**MRPL27 Mitochondrial 54S ribosomal protein YmL27, Candida albicans**

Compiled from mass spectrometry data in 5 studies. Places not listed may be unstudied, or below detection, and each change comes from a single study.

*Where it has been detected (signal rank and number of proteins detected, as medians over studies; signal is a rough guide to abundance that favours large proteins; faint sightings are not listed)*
cultured cells | no. 950 of 3600 (3 studies, 900 to 1700)
bone marrow-derived macrophages (Mus musculus with Candida albicans) | no. 3400 of 9300 (1 study)

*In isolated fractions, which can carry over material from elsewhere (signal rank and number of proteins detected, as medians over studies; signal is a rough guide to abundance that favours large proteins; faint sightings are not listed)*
cultured cells, mitochondria | no. 410 of 2000 (1 study)

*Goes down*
Lee medium vs YNB minimal medium [Candida albicans SC5314 cells]: 3× (n=4)